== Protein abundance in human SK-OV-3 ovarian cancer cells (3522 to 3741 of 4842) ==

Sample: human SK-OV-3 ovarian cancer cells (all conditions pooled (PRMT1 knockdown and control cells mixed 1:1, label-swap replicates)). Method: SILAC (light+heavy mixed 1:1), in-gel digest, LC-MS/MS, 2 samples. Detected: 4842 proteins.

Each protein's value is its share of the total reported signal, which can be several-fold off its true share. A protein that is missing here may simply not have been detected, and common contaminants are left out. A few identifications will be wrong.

3522. VIRMA – Protein virilizer homolog  7.8 ppm
3523. TGFB1I1 – Transforming growth factor beta-1-induced transcript 1 protein  7.8 ppm
3524. DDX56 – Probable ATP-dependent RNA helicase DDX56  7.8 ppm
3525. SMG9 – Nonsense-mediated mRNA decay factor SMG9  7.8 ppm
3526. HDHD3 – Haloacid dehalogenase-like hydrolase domain-containing protein 3  7.8 ppm
3527. EDC3 – Enhancer of mRNA-decapping protein 3  7.8 ppm
3528. CWC22 – Pre-mRNA-splicing factor CWC22 homolog  7.8 ppm
3529. TRMT112 – Multifunctional methyltransferase subunit TRM112-like protein  7.8 ppm
3530. NMI – N-myc-interactor  7.7 ppm
3531. CDK5 – Cyclin-dependent kinase 5  7.7 ppm
3532. NLRP2 – NACHT, LRR and PYD domains-containing protein 2  7.7 ppm
3533. HLA-C – HLA class I histocompatibility antigen, C alpha chain  7.7 ppm
3534. ATXN1 – Ataxin-1  7.7 ppm
3535. CPTP – Ceramide-1-phosphate transfer protein  7.7 ppm
3536. MSH3 – DNA mismatch repair protein Msh3  7.7 ppm
3537. CHAMP1 – Chromosome alignment-maintaining phosphoprotein 1  7.7 ppm
3538. BPHL – Serine hydrolase BPHL  7.7 ppm
3539. EIF1AD – Probable RNA-binding protein EIF1AD  7.6 ppm
3540. TRMT1L – tRNA (guanine(27)-N(2))-dimethyltransferase  7.6 ppm
3541. RABEP2 – Rab GTPase-binding effector protein 2  7.6 ppm
3542. TBC1D17 – TBC1 domain family member 17  7.6 ppm
3543. AKAP8 – A-kinase anchor protein 8  7.6 ppm
3544. HSPA14 – Heat shock 70 kDa protein 14  7.6 ppm
3545. CHURC1 – Protein Churchill  7.6 ppm
3546. OCC1 – Overexpressed in colon carcinoma 1 protein  7.6 ppm
3547. PAK1 – Serine/threonine-protein kinase PAK 1  7.6 ppm
3548. EI24 – Etoposide-induced protein 2.4 homolog  7.6 ppm
3549. MRPL57 – Large ribosomal subunit protein mL63  7.5 ppm
3550. HGD – Homogentisate 1,2-dioxygenase  7.5 ppm
3551. AKAP17A – A-kinase anchor protein 17A  7.5 ppm
3552. C8orf82 – UPF0598 protein C8orf82  7.5 ppm
3553. MRPS16 – Small ribosomal subunit protein bS16m  7.5 ppm
3554. SMIM12 – Small integral membrane protein 12  7.5 ppm
3555. GPAA1 – GPI-anchor transamidase component GPAA1  7.5 ppm
3556. ARL8A – ADP-ribosylation factor-like protein 8A  7.5 ppm
3557. C9orf78 – Splicing factor C9orf78  7.5 ppm
3558. CD109 – CD109 antigen  7.5 ppm
3559. TRMT5 – tRNA (guanine(37)-N(1))-methyltransferase  7.5 ppm
3560. COBLL1 – Cordon-bleu protein-like 1  7.5 ppm
3561. GABARAPL2 – Gamma-aminobutyric acid receptor-associated protein-like 2  7.5 ppm
3562. KDM2A – Lysine-specific demethylase 2A  7.5 ppm
3563. FHOD1 – FH1/FH2 domain-containing protein 1  7.5 ppm
3564. MBNL2 – Muscleblind-like protein 2  7.4 ppm
3565. INTS13 – Integrator complex subunit 13  7.4 ppm
3566. TLCD4 – TLC domain-containing protein 4  7.4 ppm
3567. SPECC1 – Cytospin-B  7.4 ppm
3568. WDR54 – WD repeat-containing protein 54  7.4 ppm
3569. WDHD1 – WD repeat and HMG-box DNA-binding protein 1  7.4 ppm
3570. FOXRED1 – FAD-dependent oxidoreductase domain-containing protein 1  7.4 ppm
3571. VPS39 – Vam6/Vps39-like protein  7.4 ppm
3572. FKBP7 – Peptidyl-prolyl cis-trans isomerase FKBP7  7.4 ppm
3573. ANKRD17 – Ankyrin repeat domain-containing protein 17  7.4 ppm
3574. ATM – Serine-protein kinase ATM  7.4 ppm
3575. GINS2 – DNA replication complex GINS protein PSF2  7.4 ppm
3576. ZMAT2 – Zinc finger matrin-type protein 2  7.4 ppm
3577. XRCC4 – DNA repair protein XRCC4  7.4 ppm
3578. MAP2K4 – Dual specificity mitogen-activated protein kinase kinase 4  7.4 ppm
3579. PUDP – Pseudouridine-5'-phosphatase  7.3 ppm
3580. GATC – Glutamyl-tRNA(Gln) amidotransferase subunit C, mitochondrial  7.3 ppm
3581. COG6 – Conserved oligomeric Golgi complex subunit 6  7.3 ppm
3582. CIAO2B – Cytosolic iron-sulfur assembly component 2B  7.3 ppm
3583. ZNHIT2 – Zinc finger HIT domain-containing protein 2  7.3 ppm
3584. PAXBP1 – PAX3- and PAX7-binding protein 1  7.3 ppm
3585. MAP3K6 – Mitogen-activated protein kinase kinase kinase 6  7.3 ppm
3586. FBXO7 – F-box only protein 7  7.3 ppm
3587. SLX9 – Ribosome biogenesis protein SLX9 homolog  7.2 ppm
3588. CARS2 – Probable cysteine--tRNA ligase, mitochondrial  7.2 ppm
3589. YAP1 – Transcriptional coactivator YAP1  7.2 ppm
3590. FADS2 – Acyl-CoA 6-desaturase  7.2 ppm
3591. APOL1 – Apolipoprotein L1  7.2 ppm
3592. CISD3 – CDGSH iron-sulfur domain-containing protein 3, mitochondrial  7.2 ppm
3593. DCTN5 – Dynactin subunit 5  7.2 ppm
3594. HDGFL3 – Hepatoma-derived growth factor-related protein 3  7.2 ppm
3595. SULT1A4/SULT1A3/SULT1A1 – Sulfotransferase 1A4  7.2 ppm
3596. MED31 – Mediator of RNA polymerase II transcription subunit 31  7.1 ppm
3597. RAB31 – Ras-related protein Rab-31  7.1 ppm
3598. THEM6 – Protein THEM6  7.1 ppm
3599. CISD1 – CDGSH iron-sulfur domain-containing protein 1  7.1 ppm
3600. STX16 – Syntaxin-16  7.1 ppm
3601. UQCRB – Cytochrome b-c1 complex subunit 7  7.1 ppm
3602. INTS7 – Integrator complex subunit 7  7.1 ppm
3603. GAN – Gigaxonin  7.1 ppm
3604. PGGT1B – Geranylgeranyl transferase type-1 subunit beta  7.1 ppm
3605. MYO5C – Unconventional myosin-Vc  7.1 ppm
3606. GPC1 – Glypican-1  7.1 ppm
3607. IFIT5 – Interferon-induced protein with tetratricopeptide repeats 5  7.1 ppm
3608. PUM3 – Pumilio homolog 3  7.1 ppm
3609. DDAH1 – N(G),N(G)-dimethylarginine dimethylaminohydrolase 1  7.1 ppm
3610. LYRM2 – LYR motif-containing protein 2  7 ppm
3611. RIF1 – Telomere-associated protein RIF1  7 ppm
3612. KIAA0930 – Uncharacterized protein KIAA0930  7 ppm
3613. TIMM8B – Mitochondrial import inner membrane translocase subunit Tim8 B  7 ppm
3614. USP48 – Ubiquitin carboxyl-terminal hydrolase 48  7 ppm
3615. TWSG1 – Twisted gastrulation protein homolog 1  7 ppm
3616. RNASEH2B – Ribonuclease H2 subunit B  7 ppm
3617. NME7 – Nucleoside diphosphate kinase homolog 7  7 ppm
3618. RAPH1 – Ras-associated and pleckstrin homology domains-containing protein 1  6.9 ppm
3619. CCDC43 – Coiled-coil domain-containing protein 43  6.9 ppm
3620. SLC30A1 – Proton-coupled zinc antiporter SLC30A1  6.9 ppm
3621. NADSYN1 – Glutamine-dependent NAD(+) synthetase  6.9 ppm
3622. IMUP – Immortalization up-regulated protein  6.9 ppm
3623. CFAP410/UTP20 – Cilia- and flagella-associated protein 410  6.9 ppm
3624. WASL – Actin nucleation-promoting factor WASL  6.9 ppm
3625. ASCC2 – Activating signal cointegrator 1 complex subunit 2  6.9 ppm
3626. EMC10 – ER membrane protein complex subunit 10  6.9 ppm
3627. FAM83H – Protein FAM83H  6.9 ppm
3628. STARD7 – StAR-related lipid transfer protein 7, mitochondrial  6.9 ppm
3629. RBM6 – RNA-binding protein 6  6.9 ppm
3630. ACSL4 – Long-chain-fatty-acid--CoA ligase 4  6.8 ppm
3631. COX6B1 – Cytochrome c oxidase subunit 6B1  6.8 ppm
3632. CCNY – Cyclin-Y  6.8 ppm
3633. ACAA1 – 3-ketoacyl-CoA thiolase, peroxisomal  6.8 ppm
3634. MRPL2 – Large ribosomal subunit protein uL2m  6.8 ppm
3635. ALG13 – UDP-N-acetylglucosamine transferase subunit ALG13  6.8 ppm
3636. MED22 – Mediator of RNA polymerase II transcription subunit 22  6.8 ppm
3637. THOC3 – THO complex subunit 3  6.8 ppm
3638. YIF1B – Protein YIF1B  6.8 ppm
3639. MLST8 – Target of rapamycin complex subunit LST8  6.8 ppm
3640. XXYLT1 – Xyloside xylosyltransferase 1  6.8 ppm
3641. RPRD2 – Regulation of nuclear pre-mRNA domain-containing protein 2  6.8 ppm
3642. ZNRD2 – Protein ZNRD2  6.8 ppm
3643. TTC9 – Tetratricopeptide repeat protein 9A  6.8 ppm
3644. KIF11 – Kinesin-like protein KIF11  6.8 ppm
3645. ELP3 – Elongator complex protein 3  6.8 ppm
3646. GINS3 – DNA replication complex GINS protein PSF3  6.7 ppm
3647. INTS3 – Integrator complex subunit 3  6.7 ppm
3648. HTRA2 – Serine protease HTRA2, mitochondrial  6.7 ppm
3649. BET1L – BET1-like protein  6.7 ppm
3650. CNNM4 – Metal transporter CNNM4  6.7 ppm
3651. TOR1A – Torsin-1A  6.7 ppm
3652. CC2D1B – Coiled-coil and C2 domain-containing protein 1B  6.6 ppm
3653. PRKCD – Protein kinase C delta type  6.6 ppm
3654. HCCS – Holocytochrome c-type synthase  6.6 ppm
3655. TBC1D10B – TBC1 domain family member 10B  6.6 ppm
3656. WTAP – Pre-mRNA-splicing regulator WTAP  6.6 ppm
3657. POLA2 – DNA polymerase alpha subunit B  6.6 ppm
3658. TP53I11 – Tumor protein p53-inducible protein 11  6.6 ppm
3659. ARL6IP6 – ADP-ribosylation factor-like protein 6-interacting protein 6  6.6 ppm
3660. CCNB1 – G2/mitotic-specific cyclin-B1  6.6 ppm
3661. SH3PXD2B – SH3 and PX domain-containing protein 2B  6.6 ppm
3662. MTMR9 – Myotubularin-related protein 9  6.6 ppm
3663. MANEA – Glycoprotein endo-alpha-1,2-mannosidase  6.6 ppm
3664. PPIG – Peptidyl-prolyl cis-trans isomerase G  6.6 ppm
3665. MRFAP1 – MORF4 family-associated protein 1  6.6 ppm
3666. PALS2 – Protein PALS2  6.5 ppm
3667. CLPB – Mitochondrial disaggregase  6.5 ppm
3668. FNTB – Protein farnesyltransferase subunit beta  6.5 ppm
3669. GOLM1 – Golgi membrane protein 1  6.5 ppm
3670. MXRA5 – Matrix-remodeling-associated protein 5  6.5 ppm
3671. HERC2 – E3 ubiquitin-protein ligase HERC2  6.5 ppm
3672. GLRX5 – Glutaredoxin-related protein 5, mitochondrial  6.5 ppm
3673. DHX57 – Putative ATP-dependent RNA helicase DHX57  6.5 ppm
3674. MICAL2 – [F-actin]-monooxygenase MICAL2  6.5 ppm
3675. LACTB – Serine beta-lactamase-like protein LACTB, mitochondrial  6.4 ppm
3676. STX17 – Syntaxin-17  6.4 ppm
3677. NLRX1 – NLR family member X1  6.4 ppm
3678. VKORC1 – Vitamin K epoxide reductase complex subunit 1  6.4 ppm
3679. SFSWAP – Splicing factor, suppressor of white-apricot homolog  6.4 ppm
3680. ZPR1 – Zinc finger protein ZPR1  6.4 ppm
3681. PTPRJ – Receptor-type tyrosine-protein phosphatase eta  6.4 ppm
3682. PQBP1 – Polyglutamine-binding protein 1  6.4 ppm
3683. UBE2L6 – Ubiquitin/ISG15-conjugating enzyme E2 L6  6.4 ppm
3684. FOXK2 – Forkhead box protein K2  6.4 ppm
3685. RABGGTA – Geranylgeranyl transferase type-2 subunit alpha  6.4 ppm
3686. TSPAN14 – Tetraspanin-14  6.4 ppm
3687. DCAF1 – DDB1- and CUL4-associated factor 1  6.4 ppm
3688. WAPL – Wings apart-like protein homolog  6.4 ppm
3689. NSMCE3 – Non-structural maintenance of chromosomes element 3 homolog  6.4 ppm
3690. ITPK1 – Inositol-tetrakisphosphate 1-kinase  6.3 ppm
3691. UBE2T – Ubiquitin-conjugating enzyme E2 T  6.3 ppm
3692. STXBP5 – Syntaxin-binding protein 5  6.3 ppm
3693. MED24 – Mediator of RNA polymerase II transcription subunit 24  6.3 ppm
3694. FYCO1 – FYVE and coiled-coil domain-containing protein 1  6.3 ppm
3695. MRPL55 – Large ribosomal subunit protein mL55  6.3 ppm
3696. RABGAP1L – Rab GTPase-activating protein 1-like, isoform 10  6.3 ppm
3697. TNFAIP8 – Tumor necrosis factor alpha-induced protein 8  6.3 ppm
3698. BTAF1 – TATA-binding protein-associated factor 172  6.3 ppm
3699. CCNC – Cyclin-C  6.3 ppm
3700. STK38L – Serine/threonine-protein kinase 38-like  6.3 ppm
3701. SMIM7 – Small integral membrane protein 7  6.3 ppm
3702. AATF – Protein AATF  6.2 ppm
3703. UBR1 – E3 ubiquitin-protein ligase UBR1  6.2 ppm
3704. IWS1 – Protein IWS1 homolog  6.2 ppm
3705. CASKIN2 – Caskin-2  6.2 ppm
3706. METTL3 – N(6)-adenosine-methyltransferase catalytic subunit METTL3  6.2 ppm
3707. ARK2N – Protein ARK2N  6.2 ppm
3708. PPP1R2/PPP1R2B – Protein phosphatase inhibitor 2  6.2 ppm
3709. AKAP8L – A-kinase anchor protein 8-like  6.2 ppm
3710. CDK4 – Cyclin-dependent kinase 4  6.2 ppm
3711. CNNM3 – Metal transporter CNNM3  6.2 ppm
3712. HEATR3 – HEAT repeat-containing protein 3  6.1 ppm
3713. EXOSC1 – Exosome complex component CSL4  6.1 ppm
3714. TMOD1 – Tropomodulin-1  6.1 ppm
3715. DECR2 – Peroxisomal 2,4-dienoyl-CoA reductase [(3E)-enoyl-CoA-producing]  6.1 ppm
3716. RAB2B – Ras-related protein Rab-2B  6.1 ppm
3717. BCKDHB – 2-oxoisovalerate dehydrogenase subunit beta, mitochondrial  6.1 ppm
3718. PDK1 – [Pyruvate dehydrogenase (acetyl-transferring)] kinase isozyme 1, mitochondrial  6.1 ppm
3719. CD46 – Membrane cofactor protein  6 ppm
3720. NMD3 – 60S ribosomal export protein NMD3  6 ppm
3721. BLOC1S1 – Biogenesis of lysosome-related organelles complex 1 subunit 1  6 ppm
3722. DOP1B – Protein DOP1B  6 ppm
3723. LRCH3 – DISP complex protein LRCH3  6 ppm
3724. ARAF – Serine/threonine-protein kinase A-Raf  6 ppm
3725. IMPACT – Protein IMPACT  6 ppm
3726. PTER – N-acetyltaurine hydrolase  6 ppm
3727. STK32C – Serine/threonine-protein kinase 32C  6 ppm
3728. NCOR2 – Nuclear receptor corepressor 2  6 ppm
3729. CEBPZOS – Protein CEBPZOS  6 ppm
3730. C12orf57 – Protein C10  6 ppm
3731. UQCC2 – Ubiquinol-cytochrome c reductase complex assembly factor 2  6 ppm
3732. DNLZ – DNL-type zinc finger protein  6 ppm
3733. RABAC1 – Prenylated Rab acceptor protein 1  6 ppm
3734. NDUFB8 – NADH dehydrogenase [ubiquinone] 1 beta subcomplex subunit 8, mitochondrial  6 ppm
3735. CRYL1 – Lambda-crystallin homolog  5.9 ppm
3736. IPO13 – Importin-13  5.9 ppm
3737. INTS11 – Integrator complex subunit 11  5.9 ppm
3738. KIF13A – Kinesin-like protein KIF13A  5.9 ppm
3739. MBD2 – Methyl-CpG-binding domain protein 2  5.9 ppm
3740. CWF19L1 – CWF19-like protein 1  5.9 ppm
3741. TFIP11 – Tuftelin-interacting protein 11  5.9 ppm